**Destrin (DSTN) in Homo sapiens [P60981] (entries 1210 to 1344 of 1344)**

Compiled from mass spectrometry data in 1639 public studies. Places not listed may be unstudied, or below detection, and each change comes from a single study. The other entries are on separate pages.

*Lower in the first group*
- eosinophilic esophagitis vs healthy control [esophageal epithelial biopsies from adults]: 1.6x (n=10)
- cerebral amyloid angiopathy vs non-demented controls (Braak 0-3) [frontal cortex tissue homogenates from human donors]: 2.1x (n=5)
- IFNα2a vs untreated, in USP18 knockout [human HAP1 cells]: 1.6x (n=3)
- COX6B1 knockout vs wild type [human HEK293 cells]: 1.8x (n=3)
- DMAC1 knockout vs wild type [human HEK293T cells]: 1.8x (n=3)
- HCMV infection (72 h) vs mock, in wild-type cells [human HFF-1 foreskin fibroblasts]: 2.3x (n=4)
- HCMV infection (72 h) vs mock, in ZAP knockout cells [human HFF-1 foreskin fibroblasts]: 1.9x (n=4)
- MG132 (from 2 h after infection) vs no MG132, in vaccinia virus infection at 12 h [human HFFF-TERT fibroblasts]: 1.3x (n=3)
- PSTK knockout vs wild type, both treated with BSO [human HT-1080 cells]: 1.6x (n=5)
- aneurysm tissue without thrombus vs control aorta [infrarenal abdominal aorta tissue from human adults]: 9.6x (n=5)
- JC polyomavirus infection (day 28) vs mock infection [small extracellular vesicles from the supernatant of human iPSC-derived astrocytes]: 2.2x (n=4)
- TNFα and IL-1β stimulation (14 days) vs unstimulated [small extracellular vesicles from the supernatant of human iPSC-derived astrocytes]: 1.6x (n=5)
- day 7 of differentiation vs day 0 iPSCs [human Ff-I01 iPSCs differentiated into hepatocyte-like cells in 2D culture]: 1.8x (n=3)
- day 9 of differentiation vs day 0 iPSCs [human Ff-I01 iPSCs differentiated into hepatocyte-like cells in 2D culture]: 1.4x (n=3)
- day 11 of differentiation vs day 0 iPSCs [human Ff-I01 iPSCs differentiated into hepatocyte-like cells in 2D culture]: 2x (n=3)
- day 13 of differentiation vs day 0 iPSCs [human Ff-I01 iPSCs differentiated into hepatocyte-like cells in 2D culture]: 1.7x (n=3)
- day 17 of differentiation vs day 0 iPSCs [human Ff-I01 iPSCs differentiated into hepatocyte-like cells in 2D culture]: 1.7x (n=2)
- bicalutamide-resistant vs parental [human LNCaP prostate cancer cells grown as 3D organoids in matrix]: 1.6x (n=4)
- LNCaP prostate cancer cells vs benign RWPE-1 cells, both in MEM [human LNCaP prostate cancer cells vs human RWPE-1 benign prostate epithelial cells]: 1.5x (n=3)
- M1 polarization (LPS + IFN-gamma) vs M2 polarization (IL-4 + IL-13) [in vitro polarized macrophages derived from blood monocytes of healthy donors]: 1.5x (n=3)
- radioresistant OE33R vs parental radiosensitive OE33P [human OE33 oesophageal adenocarcinoma cells]: 1.5x (n=4)
- crenolanib vs PDGFB [conditioned medium of human pancreatic stellate cells]: 1.5x (n=3)
- 500 nM brequinar (7 days) vs DMSO [human PaTu-8902 pancreatic cancer cells]: 1.3x (n=3)
- prostate cancer (all five grades pooled) vs benign prostatic hyperplasia [prostate tissue from men after radical prostatectomy]: 1.8x (n=5)
- enlarged cells vs contact-inhibited cells, both in palbociclib for 6 days [human RPE1 cells arrested in G1 with palbociclib]: 1.3x (n=3)
- differentiated vs undifferentiated, wild type [human SH-SY5Y neuroblastoma cells]: 1.9x (n=3)
- retinoic acid in 10% FBS for 6 days vs undifferentiated [human SH-SY5Y neuroblastoma cells]: 1.6x (n=3)
- 2 days after wounding vs 1 day after wounding [full-thickness skin biopsies from leg wounds of healthy older adults]: 1.8x (n=14)
- 7 days after wounding vs 1 day after wounding [full-thickness skin biopsies from leg wounds of healthy older adults]: 1.8x (n=14)
- PRDX6 knockout vs wild type [human SNU475 hepatocarcinoma cells]: 2.3x (n=4)
- hypoxia vs normoxia, both at pH 7.4 [human SW1222 colorectal cancer cells]: 2.2x (n=3)
- oxaliplatin vs untreated, both with scramble siRNA [human SW620 colorectal cancer cells]: 3.3x (n=3)
- oxaliplatin vs untreated, both with OGT knockdown [human SW620 colorectal cancer cells]: 2.5x (n=3)
- SW620 vs SW480 cells [human SW620 colorectal adenocarcinoma cells vs human SW480 colorectal adenocarcinoma cells]: 1.4x (n=3)
- FGF10 for 72 h vs untreated, wild type [human T47D breast cancer cells]: 1.5x (n=3)
- temozolomide for 6 days vs untreated [human U251 glioblastoma cells under continuous temozolomide treatment]: 4.8x (n=5)
- U266 EVs vs MM.1s EVs [extracellular vesicles from human U266 multiple myeloma cells vs extracellular vesicles from human MM.1s multiple myeloma cells]: 10x (n=3)
- TBXT-inhibiting DARPin D4 vs control DARPin E3_5, both with non-targeting sgRNA [human UM-Chor1 chordoma cells expressing Cas9]: 1.8x (n=3)
- TBXT-inhibiting DARPin D4 vs control DARPin E3_5, both with IGFBP3 knockout [human UM-Chor1 chordoma cells expressing Cas9]: 1.7x (n=3)

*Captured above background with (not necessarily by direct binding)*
- HA-SARS-CoV-2 ORF3 pull-down vs control pull-down [anti-HA pull-downs from human A549 cells expressing HA-tagged viral proteins]: 2.7x (n=4)
- V5-ATXN1 pull-down vs V5-EGFP pull-down, both after IFNα [anti-V5 pull-downs from human A549 cells expressing doxycycline-induced V5-tagged proteins]: quantified only in ATXN1 IFN (n=2)
- V5-MX2 pull-down vs V5-EGFP pull-down, both after IFNα [anti-V5 pull-downs from human A549 cells expressing doxycycline-induced V5-tagged proteins]: quantified only in MX2 IFN (n=3)
- extracellular vesicles vs conditioned medium [extracellular vesicles from primary human adipose-derived stem/stromal cells cultured in serum-free medium vs conditioned medium of primary human adipose-derived stem/stromal cells cultured in serum-free medium]: quantified only in ASC vesicles (n=3)
- CLN3-HA pull-down in complete medium vs control pull-down [anti-HA immunoprecipitates from human ARPE19 cells with doxycycline-inducible CLN3-HA]: quantified only in CLN3 basal (n=3)
- RP11-433J24.5 microprotein pull-down vs FLAG control [anti-FLAG pull-downs from human cells expressing FLAG-tagged constructs]: 4.8x (n=3)
- Sid bait pull-down vs resin without bait, untreated cells [Sid-bait resin pull-downs from human cultured cells]: quantified only in untreated, Sid (n=3)
- Sid bait pull-down vs resin without bait, monensin-treated cells [Sid-bait resin pull-downs from human cultured cells]: quantified only in monensin, Sid (n=3)
- Ub-ADPr probe pull-down vs Ub75 control probe, without H2O2 [streptavidin pull-downs of biotinylated ubiquitin probes from human cell lysate]: quantified only in Ub-ADPr no H2O2 (n=3)
- RPN11-biotin pull-down vs untagged wild-type control, not crosslinked [streptavidin pull-downs from human HCT116 cells]: 2.2x (n=2)
- CPOX-HA pull-down vs mock [anti-HA pull-downs from human HEK293 cells]: 2.6x (n=4)
- GlcNAz labeling vs no GlcNAz [GlcNAz click-chemistry pull-downs from human HEK293T cells]: 4.5x (n=3)
- anti-FLAG pull-down of 3xFLAG-RIPK2 vs IgG control pull-down [immunoprecipitates from RIPK2-knockout human HEK293T cells transfected with RIPK2 constructs]: quantified only in RIPK2-FLAG (n=4)
- Flag-p62 pull-down vs empty vector pull-down [anti-Flag pull-downs from human HEK293T cells]: 7x (n=3)
- FLAG-BGRL pull-down vs empty vector [anti-FLAG pull-downs from human HKE3 cells]: 2x (n=8)
- Ac4GalNAz-labelled pull-down vs vehicle (DMSO) pull-down [streptavidin pull-downs of newly synthesized extracellular matrix proteins from human NCI-H358 lung carcinoma cell tumoroids]: 3.1x (n=4)
- StcE E447D pull-down vs unenriched lysate [StcE E447D mucin pull-downs from human SK-BR-3 breast cancer cell lysate vs human SK-BR-3 breast cancer cell lysate]: 18x (n=3)
- anti-SUMO2/3 IP vs control IgG IP, in wild-type cells [immunoprecipitates from human U2OS cells]: quantified only in WT SUMO2/3 IP (n=3)
- endocytosed biotinylated capture vs control capture, hypoxia [streptavidin pull-downs from human U87MG glioma cells]: 3.5x (n=3)

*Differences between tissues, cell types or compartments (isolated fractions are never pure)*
- embryonal carcinoma cells vs foreskin fibroblasts [Homo sapiens]: 1.8x lower (n=3)
- primary adipocytes vs stromal vascular fraction [Homo sapiens]: 2.1x higher (n=7)
- anion exchange late peak vs protein extract [guanidine-HCl extracts of thoracic aortic aneurysm tissue from patients]: 2.2x lower (n=4)
- anion exchange early peak vs protein extract [guanidine-HCl extracts of thoracic aortic aneurysm tissue from patients]: 2.2x lower (n=3)
- density fraction 4 (endo-lysosomal-enriched EVs) vs fraction 1 (plasma membrane-enriched EVs) [extracellular vesicles isolated by density gradient from postmortem brain tissue of individuals with Alzheimer's disease]: 2.3x higher (n=8)
- density fraction 8 vs fraction 1 [extracellular vesicles isolated by density gradient from postmortem brain tissue of individuals with Alzheimer's disease]: 2.3x higher (n=5)
- cancer-associated fibroblasts vs cancer cell lines [Homo sapiens]: 2.5x higher (n=3)
- P1 subpopulation vs unfractionated bulk sEVs [Homo sapiens cardiac progenitor cells extracellular vesicles]: 2.6x higher (n=4)
- P2 subpopulation vs unfractionated bulk sEVs [Homo sapiens cardiac progenitor cells extracellular vesicles]: 1.9x lower (n=4)
- P3 subpopulation vs unfractionated bulk sEVs [Homo sapiens cardiac progenitor cells extracellular vesicles]: 2x lower (n=4)
- P1 vs P2 subpopulation [small extracellular vesicles from human cardiac progenitor cell cultures, SEC-separated]: 5.4x higher (n=4)
- nucleus vs cytosol, resting cells [Homo sapiens CD4+ T cells]: 3x lower (n=3)
- membrane/organelle fraction vs cytosol, resting cells [Homo sapiens CD4+ T cells]: 3.1x lower (n=3)
- isolated cerebral vessels vs bulk cortical tissue [cortical brain tissue of healthy adult humans]: 3.6x lower (n=4)
- supermeres vs extracellular vesicle pellet, 3D culture [conditioned medium of human DiFi colorectal cancer cells]: 2.9x lower (n=3)
- embryonic stem cells vs foreskin fibroblasts [Homo sapiens]: 2.6x lower (n=3)
- fibroblastic foci vs IPF alveoli [laser-capture microdissected formalin-fixed lung tissue from humans]: 2.5x higher (n=12)
- fibroblasts vs iPSCs [Homo sapiens]: 2.8x higher (n=3)
- foreskin fibroblasts vs H9 embryonic stem cells [Homo sapiens]: 1.7x higher (n=3)
- foreskin fibroblasts vs HS980 embryonic stem cells [Homo sapiens]: 1.4x higher (n=3)
- nuclear vs cytoplasmic fraction, mock-infected [Homo sapiens foreskin fibroblasts]: 2.4x lower (n=3)
- tumor cell regions vs cancer-associated fibroblast regions [Homo sapiens]: 3.6x lower (n=3)
- HCT116 vs HCT15 cells, both with BSA vehicle [Homo sapiens]: 2.7x higher (n=6)
- nuclear fraction vs cytoplasmic fraction [Homo sapiens HEK293F cells]: 1.9x lower (n=4)
- hepatic stellate cells vs hepatocytes [Homo sapiens]: 13x higher (n=3)
- HepG2 cells vs PH5CH hepatocytes [Homo sapiens]: 2.2x lower (n=3)
- HT-29 cells vs iPSCs [Homo sapiens]: 2x higher (n=3)
- HUVECs vs iPSCs [Homo sapiens]: 2.4x higher (n=3)
- neurites vs somata, wild-type ZNF804A [Homo sapiens iPSC-derived cortical neurons]: 2.8x higher (n=5)
- 100,000 g pellet vs 10,000 g pellet [extracellular vesicles from conditioned medium of human Jurkat cells]: 1.6x higher (n=3)
- KURAMOCHI vs OVSAHO cells [Homo sapiens]: 1.5x higher (n=6)
- CD44-negative GLAST-negative oligodendrocyte-like cells vs CD44-positive GLAST-positive astrocyte-like cells [sorted cells of the IDH1-mutant astrocytoma-derived line LGG275 after growth factor withdrawal]: 1.6x lower (n=3)
- liver sinusoidal endothelial cells vs hepatocytes [Homo sapiens]: 4.1x higher (n=3)
- MCF-7 vs HEK293 cells [Homo sapiens]: 2.5x higher (n=3)
- MoVes vs small EVs [extracellular vesicles from human MDA-MB-231 breast cancer cells]: 2.2x higher (n=3)
- MDA-MB-453 exosomes vs MCF7 exosomes [Homo sapiens extracellular vesicles]: 6.9x higher (n=4)
- monocytes vs CD8+ T cells [Homo sapiens]: 2.6x lower (n=4)
- extracellular vesicle fraction vs soluble factor fraction [serum-free conditioned medium of human MRC5 lung fibroblasts]: 6.4x higher (n=5)
- nucleus vs whole cell input [human neural stem cells]: 2.4x lower (n=4)
- nucleus vs cytosol [human neural stem cells]: 2.9x lower (n=4)
- hSYN1::dTomato+ neurons vs SOX2::EGFP+ progenitors at day 40 [Homo sapiens]: 1.5x higher (n=3)
- islets vs exocrine tissue, non-pregnant [Homo sapiens]: 1.6x lower (n=6)
- stroma vs tumor epithelium [Homo sapiens]: 1.7x higher (n=15)
- PC3 vs 22RV1 cells, both vehicle controls in full medium [Homo sapiens]: 2.7x higher (n=2)
- SCC-25 cells vs HSC-6 cells [Homo sapiens]: 2.6x higher (n=3)
- small extracellular vesicles vs cell lysate [human SW480 colorectal cancer cells]: 1.9x higher (n=3)
- large extracellular vesicles vs cell lysate [human SW480 colorectal cancer cells]: 2.7x higher (n=3)
- small membrane-bound remnants vs cell lysate [human SW480 colorectal cancer cells]: 1.9x higher (n=3)
- small extracellular vesicles vs cell lysate [human SW620 colorectal cancer cells]: 5.7x higher (n=3)
- large extracellular vesicles vs cell lysate [human SW620 colorectal cancer cells]: 5.2x higher (n=3)
- small membrane-bound remnants vs cell lysate [human SW620 colorectal cancer cells]: 2.8x higher (n=3)
- fibroblast-like synoviocytes vs mesenchymal stromal cells [Homo sapiens]: 1.7x lower (n=5)
- extracellular vesicles vs whole cell lysate [Homo sapiens trophectoderm stem cells]: 2.4x higher (n=6)

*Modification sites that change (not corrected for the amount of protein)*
- K78 ubiquitination (GlyGly-Lys) (P60981): SARS-CoV-2 infection (24 h) vs mock [human A549-ACE2 cells]: 1.8x higher (n=4)
- S24 phosphorylation (P60981): USP7 inhibitor (2 h) vs untreated [human retinal pigment epithelial cells]: 2.5x higher (n=3)
- S24 phosphorylation (P60981): USP7 inhibitor (4 h) vs untreated [human retinal pigment epithelial cells]: 2.6x higher (n=2)
- S3 phosphorylation (P60981): hypoxia and glucose deprivation vs normoxia and glucose-replete [human 5637 bladder cancer cells]: 2.3x lower (n=3)
- S3 phosphorylation (P60981): 10% serum (10 min) vs untreated [human cardiac myocytes (HCM) in culture]: 3.1x lower (n=4)
- S3 phosphorylation (P60981): osimertinib-resistant AZR4 vs sensitive parental, both treated with 50 nM osimertinib for 1 h [human H1975 lung adenocarcinoma cells]: 1.6x higher (n=3)
- S3 phosphorylation (P60981): monkeypox virus infection (12 h) vs mock [human foreskin fibroblast HFF-1 cells]: 1.8x lower (n=5)
- S3 phosphorylation (P60981): monkeypox virus infection (24 h) vs mock [human foreskin fibroblast HFF-1 cells]: 2x lower (n=5)
- S3 phosphorylation (P60981): doxycycline-induced KRAS G12D vs vehicle [human iPSC-derived alveolar epithelial type 2 cells carrying doxycycline-inducible KRAS G12D]: 1.5x lower (n=4)
- S3 phosphorylation (P60981): activation for 15 min vs unstimulated [human Jurkat T cells]: 2.1x lower (n=3)
- S3 phosphorylation (P60981): activation for 6 h vs unstimulated [human Jurkat T cells]: 1.6x lower (n=3)
- S3 phosphorylation (P60981): activation for 18 h vs unstimulated [human Jurkat T cells]: 1.6x higher (n=3)
- S3 phosphorylation (P60981): FGF4 (1 h) vs untreated [human MCF-7 breast cancer cells]: 2.9x lower (n=3)
- S3 phosphorylation (P60981): 18 nM carfilzomib (24 h) vs DMSO [human MM.1S multiple myeloma cells]: 6.1x higher (n=3)
- S3 phosphorylation (P60981): z-VAD-FMK added to carfilzomib vs carfilzomib alone [human MM.1S multiple myeloma cells]: 1.9x lower (n=3)
- S3 phosphorylation (P60981): cisplatin for 24 h vs untreated, V5 control cells [human OVCAR5 ovarian cancer cells]: 3x higher (n=4)
- S3 phosphorylation (P60981): cisplatin for 24 h vs untreated, V5-CT45 cells [human OVCAR5 ovarian cancer cells]: 3.4x higher (n=4)
- S3 phosphorylation (P60981): vvDD-IL2 vaccinia virus infection vs mock [human PANC-1 pancreatic carcinoma cells]: 1.4x lower (n=4)
- S3 phosphorylation (P60981): SCF (8 min) vs untreated [human skin-derived mast cells cultured from skin]: 2.5x lower (n=3)
- S3 phosphorylation (P60981): SCF (30 min) vs untreated [human skin-derived mast cells cultured from skin]: 2.3x lower (n=3)
- S3 phosphorylation (P60981): SCF (8 min) vs untreated [human skin-derived mast cells cultured from foreskin tissue]: 2.5x lower (n=3)
- S3 phosphorylation (P60981): SCF (30 min) vs untreated [human skin-derived mast cells cultured from foreskin tissue]: 2.3x lower (n=3)
- S3 phosphorylation (P60981): hypoxia and glucose deprivation vs normoxia and glucose-replete [human T24 bladder cancer cells]: 6.4x lower (n=3)
- S3 phosphorylation (P60981): 10 µM L41 (72 h) vs untreated [human U251 glioblastoma cells]: 1.8x lower (n=4)